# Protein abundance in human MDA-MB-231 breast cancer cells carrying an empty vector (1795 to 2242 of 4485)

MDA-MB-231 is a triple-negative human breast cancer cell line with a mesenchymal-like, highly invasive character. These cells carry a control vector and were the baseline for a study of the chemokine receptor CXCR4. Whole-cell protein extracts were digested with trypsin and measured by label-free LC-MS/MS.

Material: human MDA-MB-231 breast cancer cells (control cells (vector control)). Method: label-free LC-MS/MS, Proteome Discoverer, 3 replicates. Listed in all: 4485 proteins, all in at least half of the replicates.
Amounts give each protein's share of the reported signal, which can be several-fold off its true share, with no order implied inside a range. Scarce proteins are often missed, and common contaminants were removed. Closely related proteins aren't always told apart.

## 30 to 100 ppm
AACS [Q86V21]
AASDHPPT [Q9NRN7]
ABHD16A [O95870]
ACAD9 [Q9H845]
ACOT2 [P49753]
ACSL1 [P33121]
ACY1 [Q03154]
ADAM10 [O14672]
ADD1 [P35611]
ADGRE5 [P48960]
ADNP [Q9H2P0]
AFAP1 [Q8N556]
AFDN [P55196]
AHCTF1 [Q8WYP5]
AHCYL1 [O43865]
AIFM2 [Q9BRQ8]
AJUBA [Q96IF1]
ALDH16A1 [Q8IZ83]
ALDH6A1 [Q02252]
ANKFY1 [Q9P2R3]
ANKRD17 [O75179]
AP1B1 [Q10567]
AP1G2 [O75843]
APP [P05067]
ARF5 [P84085]
ARFGAP2 [Q8N6H7]
ARFGEF2 [Q9Y6D5]
ARHGAP29 [Q52LW3]
ARHGEF7 [Q14155]
ARL8B [Q9NVJ2]
ARPC5L [Q9BPX5]
ATAD2 [Q6PL18]
ATG3 [Q9NT62]
ATP2B4 [P23634]
ATP5F1D [P30049]
ATP5MK [Q96IX5]
ATXN10 [Q9UBB4]
AXL [P30530]
BAX [Q07812]
BCAP29 [Q9UHQ4]
BIN3 [Q9NQY0]
BIRC2 [Q13490]
BPNT1 [O95861]
BROX [Q5VW32]
C11orf68 [Q9H3H3]
C11orf98 [E9PRG8]
C9orf78 [Q9NZ63]
CAMK2D [Q13557]
CARHSP1 [Q9Y2V2]
CARM1 [Q86X55]
CASC3 [O15234]
CASK [O14936]
CCDC50 [Q8IVM0]
CCDC9 [Q9Y3X0]
CDC23 [Q9UJX2]
CDC42BPB [Q9Y5S2]
CDCP1 [Q9H5V8]
CDK2AP1 [O14519]
CDKN2AIP [Q9NXV6]
CERS2 [Q96G23]
CFDP1 [Q9UEE9]
CHMP2B [Q9UQN3]
CHTOP [Q9Y3Y2]
CIT [O14578]
CKS1B [P61024]
CLASP2 [O75122]
CLNS1A [P54105]
CLPB [Q9H078]
CLPP [Q16740]
CMBL [Q96DG6]
CNPY3 [Q9BT09]
COG4 [Q9H9E3]
COPS6 [Q7L5N1]
CORO7 [P57737]
COX5B [P10606]
CREB1 [P16220]
CRKL [P46109]
CRYZ [Q08257]
CSK [P41240]
CSNK2A2 [P19784]
CSRP1 [P21291]
CTR9 [Q6PD62]
CTSA [P10619]
CUX1 [Q13948]
CWC15 [Q9P013]
CWC22 [Q9HCG8]
CYB5B [O43169]
CYB5R1 [Q9UHQ9]
DAD1 [P61803]
DAP3 [P51398]
DDAH2 [O95865]
DDX10 [Q13206]
DDX23 [Q9BUQ8]
DDX51 [Q8N8A6]
DFFA [O00273]
DHX8 [Q14562]
DIMT1 [Q9UNQ2]
DNAAF5 [Q86Y56]
DNAJB6 [O75190]
DNAJC19 [Q96DA6]
DOCK9 [Q9BZ29]
DTD1 [Q8TEA8]
DYNLRB1 [Q9NP97]
ECHDC1 [Q9NTX5]
EEF1E1 [O43324]
EHMT1 [Q9H9B1]
EIF2AK2 [P19525]
ELMO2 [Q96JJ3]
ELP1 [O95163]
EMC2 [Q15006]
ENAH [Q8N8S7]
EPN1 [Q9Y6I3]
EPS15 [P42566]
EPS15L1 [Q9UBC2]
ERC1 [Q8IUD2]
ERCC2 [P18074]
ERCC6L [Q2NKX8]
ERLIN2 [O94905]
EWSR1 [Q01844]
EXOC4 [Q96A65]
EXOSC2 [Q13868]
EXOSC4 [Q9NPD3]
FABP5 [Q01469]
FAH [P16930]
FAM114A1 [Q8IWE2]
FAM136A [Q96C01]
FAM162A [Q96A26]
FDX1 [P10109]
FHL2 [Q14192]
FKBP9 [O95302]
FOXK1 [P85037]
FTL [P02792]
GALE [Q14376]
GALK1 [P51570]
GALNT7 [Q86SF2]
GDI1 [P31150]
GET3 [O43681]
GFM1 [Q96RP9]
GFUS [Q13630]
GIPC1 [O14908]
GMDS [O60547]
GNA13 [Q14344]
GNG12 [Q9UBI6]
GNL3 [Q9BVP2]
GNS [P15586]
GOSR1 [O95249]
GPKOW [Q92917]
GRHPR [Q9UBQ7]
GRSF1 [Q12849]
GSR [P00390]
GSTK1 [Q9Y2Q3]
GSTM1 [P09488]
H2AZ2 [Q71UI9]
HACD3 [Q9P035]
HAT1 [O14929]
HDAC1 [Q13547]
HEATR1 [Q9H583]
HIBADH [P31937]
HLA-B [P01889]
HLA-E [P13747]
HNRNPDL [O14979]
HRAS [P01112]
HSF1 [Q00613]
HSPA14 [Q0VDF9]
ICAM1 [P05362]
IDI1 [Q13907]
IGBP1 [P78318]
IMPA1 [P29218]
IPO4 [Q8TEX9]
IRGQ [Q8WZA9]
ISOC1 [Q96CN7]
IST1 [P53990]
ITCH [Q96J02]
IWS1 [Q96ST2]
JAGN1 [Q8N5M9]
JPT1 [Q9UK76]
KATNB1 [Q9BVA0]
KDM1A [O60341]
KIF3A [Q9Y496]
KPNA6 [O60684]
KRI1 [Q8N9T8]
KRR1 [Q13601]
LACTB [P83111]
LACTB2 [Q53H82]
LAMC1 [P11047]
LARP7 [Q4G0J3]
LCP1 [P13796]
LEMD2 [Q8NC56]
LEO1 [Q8WVC0]
LIN7C [Q9NUP9]
LNPEP [Q9UIQ6]
LPP [Q93052]
LRBA [P50851]
LRRC40 [Q9H9A6]
LSM14B [Q9BX40]
LSM4 [Q9Y4Z0]
LSS [P48449]
LUC7L [Q9NQ29]
LUZP1 [Q86V48]
LZTFL1 [Q9NQ48]
MAN2A1 [Q16706]
MAP2K1 [Q02750]
MAPKAPK3 [Q16644]
MARCKSL1 [P49006]
MAVS [Q7Z434]
MCTS1 [Q9ULC4]
MEAK7 [Q6P9B6]
METAP1 [P53582]
METTL5 [Q9NRN9]
MIA3 [Q5JRA6]
MICAL2 [O94851]
MOV10 [Q9HCE1]
MRGBP [Q9NV56]
MRPL1 [Q9BYD6]
MRPL15 [Q9P015]
MRPL17 [Q9NRX2]
MRPL19 [P49406]
MRPL24 [Q96A35]
MRPL3 [P09001]
MRPL30 [Q8TCC3]
MRPL37 [Q9BZE1]
MRPL9 [Q9BYD2]
MRPS5 [P82675]
MRPS6 [P82932]
MRPS9 [P82933]
MTOR [P42345]
MTPAP [Q9NVV4]
MYEF2 [Q9P2K5]
MYG1 [Q9HB07]
NAA25 [Q14CX7]
NAA50 [Q9GZZ1]
NAPA [P54920]
NAXE [Q8NCW5]
NBN [O60934]
NCBP1 [Q09161]
NCBP2 [P52298]
NCBP3 [Q53F19]
NDRG1 [Q92597]
NDUFA13 [Q9P0J0]
NDUFA4 [O00483]
NDUFAF4 [Q9P032]
NDUFB5 [O43674]
NEDD8 [Q15843]
NEK7 [Q8TDX7]
NELFA [Q9H3P2]
NELFE [P18615]
NFKB1 [P19838]
NIN [Q8N4C6]
NIPSNAP3A [Q9UFN0]
NLE1 [Q9NVX2]
NME7 [Q9Y5B8]
NOL10 [Q9BSC4]
NOL7 [Q9UMY1]
NOL9 [Q5SY16]
NPC1 [O15118]
NPC2 [P61916]
NUFIP2 [Q7Z417]
NUP210 [Q8TEM1]
NUP35 [Q8NFH5]
NUP43 [Q8NFH3]
NUP58 [Q9BVL2]
NUP62 [P37198]
OSBP [P22059]
PACS1 [Q6VY07]
PAF1 [Q8N7H5]
PAIP1 [Q9H074]
PAPOLA [P51003]
PCID2 [Q5JVF3]
PCYOX1 [Q9UHG3]
PCYT2 [Q99447]
PDCD10 [Q9BUL8]
PDCD6 [O75340]
PDP1 [Q9P0J1]
PDPR [Q8NCN5]
PEA15 [Q15121]
PELO [Q9BRX2]
PFDN5 [Q99471]
PFKM [P08237]
PGRMC1 [O00264]
PHF3 [Q92576]
PHKA1 [P46020]
PHLDB2 [Q86SQ0]
PIN1 [Q13526]
PLD3 [Q8IV08]
PLOD1 [Q02809]
PMM2 [O15305]
PMPCB [O75439]
PNPLA6 [Q8IY17]
POFUT1 [Q9H488]
POLD1 [P28340]
POLD2 [P49005]
POLE3 [Q9NRF9]
POLR1C [O15160]
POP1 [Q99575]
PPA2 [Q9H2U2]
PPAN [Q9NQ55]
PPHLN1 [Q8NEY8]
PPM1B [O75688]
PPM1F [P49593]
PPP1R14B [Q96C90]
PPP2R2A [P63151]
PPP4R2 [Q9NY27]
PPP4R3A [Q6IN85]
PPP6R1 [Q9UPN7]
PPT1 [P50897]
PQBP1 [O60828]
PRC1 [O43663]
PRKCA [P17252]
PRNP [P04156]
PRPF4 [O43172]
PRPS1 [P60891]
PRPSAP2 [O60256]
PSMB9 [P28065]
PSMD10 [O75832]
PSMG1 [O95456]
PSMG2 [Q969U7]
PSPH [P78330]
PTGES2 [Q9H7Z7]
PTPN12 [Q05209]
PVR [P15151]
PYCR1 [P32322]
RAB11FIP5 [Q9BXF6]
RABGGTA [Q92696]
RAC1 [P63000]
RAD21 [O60216]
RAI14 [Q9P0K7]
RBFOX2 [O43251]
RBIS [Q8N0T1]
RBM10 [P98175]
RBM15 [Q96T37]
RBM17 [Q96I25]
RCC1 [P18754]
RCN2 [Q14257]
REPS1 [Q96D71]
RFC1 [P35251]
RFC3 [P40938]
RFC5 [P40937]
RIPK1 [Q13546]
RIPOR1 [Q6ZS17]
RNASEH2B [Q5TBB1]
RNF114 [Q9Y508]
RNF20 [Q5VTR2]
RNF25 [Q96BH1]
RNPS1 [Q15287]
RPL26L1 [Q9UNX3]
RPUSD2 [Q8IZ73]
RRAS2 [P62070]
RRP1 [P56182]
RRP1B [Q14684]
RSU1 [Q15404]
RTCA [O00442]
SBNO1 [A3KN83]
SCAMP1 [O15126]
SCCPDH [Q8NBX0]
SEC11A [P67812]
SEC24A [O95486]
SEC24D [O94855]
SEC63 [Q9UGP8]
SERPINE1 [P05121]
SH3GLB2 [Q9NR46]
SHCBP1 [Q8NEM2]
SHTN1 [A0MZ66]
SIPA1 [Q96FS4]
SLAIN2 [Q9P270]
SLC29A1 [Q99808]
SMARCE1 [Q969G3]
SMTN [P53814]
SMU1 [Q2TAY7]
SNRPD1 [P62314]
SNRPE [P62304]
SNRPG [P62308]
SNU13 [P55769]
SNX1 [Q13596]
SNX5 [Q9Y5X3]
SOAT1 [P35610]
SPART [Q8N0X7]
SPC25 [Q9HBM1]
SPECC1 [Q5M775]
SPTLC1 [O15269]
SRRM1 [Q8IYB3]
SRSF4 [Q08170]
TACSTD2 [P09758]
TAP1 [Q03518]
TAP2 [Q03519]
TAPBP [O15533]
TBC1D2 [Q9BYX2]
TBL3 [Q12788]
TCEAL4 [Q96EI5]
THOC1 [Q96FV9]
THOC2 [Q8NI27]
THUMPD1 [Q9NXG2]
THYN1 [Q9P016]
TM9SF2 [Q99805]
TM9SF4 [Q92544]
TMEM11 [P17152]
TMEM14C [Q9P0S9]
TMEM214 [Q6NUQ4]
TMEM33 [P57088]
TMF1 [P82094]
TMOD3 [Q9NYL9]
TNPO3 [Q9Y5L0]
TRA2A [Q13595]
TRAM2 [Q15035]
TRIO [O75962]
TRIR [Q9BQ61]
TSFM [P43897]
TSNAX [Q99598]
TSPAN4 [O14817]
TST [Q16762]
TTC1 [Q99614]
TUBA4A [P68366]
TUBB3 [Q13509]
TUBGCP2 [Q9BSJ2]
TUBGCP3 [Q96CW5]
TXNDC12 [O95881]
TXNDC9 [O14530]
UBA3 [Q8TBC4]
UBE2O [Q9C0C9]
UBE3C [Q15386]
UBLCP1 [Q8WVY7]
UBTF [P17480]
UBXN4 [Q92575]
UBXN7 [O94888]
UCHL5 [Q9Y5K5]
UNG [P13051]
UTP4 [Q969X6]
VDAC3 [Q9Y277]
VPS26A [O75436]
VPS28 [Q9UK41]
VPS33B [Q9H267]
VPS4A [Q9UN37]
WASF2 [Q9Y6W5]
WBP11 [Q9Y2W2]
WBP2 [Q969T9]
WDR18 [Q9BV38]
WDR3 [Q9UNX4]
WDR36 [Q8NI36]
WDR5 [P61964]
WDR73 [Q6P4I2]
WDR82 [Q6UXN9]
XAB2 [Q9HCS7]
XPOT [O43592]
YARS2 [Q9Y2Z4]
YME1L1 [Q96TA2]
ZC3HAV1L [Q96H79]
ZMAT2 [Q96NC0]
ZNF207 [O43670]
ZNF326 [Q5BKZ1]